NFKB1 Nuclear factor NF-kappa-B p105 subunit in Bos taurus

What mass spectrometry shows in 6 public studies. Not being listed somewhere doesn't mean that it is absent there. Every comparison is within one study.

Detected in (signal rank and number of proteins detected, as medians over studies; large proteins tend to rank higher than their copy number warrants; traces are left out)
* peripheral blood lymphocytes: no. 930 of 1900 (1 study)
* MDBK cells (Bos taurus with Caprine alphaherpesvirus 1): no. 1300 of 3100 (1 study)
* MDBK cells: no. 1300 of 3100 (1 study)
* granulosa cells: no. 2800 of 4100 (1 study)
* kidney: no. 3700 of 5200 (1 study)

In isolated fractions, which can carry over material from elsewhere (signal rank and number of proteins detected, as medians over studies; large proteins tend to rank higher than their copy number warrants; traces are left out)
* oviduct, decellularized extracellular matrix: no. 420 of 2500 (1 study)
* endometrium, decellularized extracellular matrix: no. 460 of 1900 (1 study)
* ovarian cortex, decellularized extracellular matrix: no. 480 of 1900 (1 study)
* ovarian medulla, decellularized extracellular matrix: no. 570 of 2200 (1 study)

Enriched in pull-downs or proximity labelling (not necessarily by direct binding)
* anti-alpha4s pull-down vs OX8 control antibody pull-down — immunoprecipitates from bovine testis — 19x (n=4)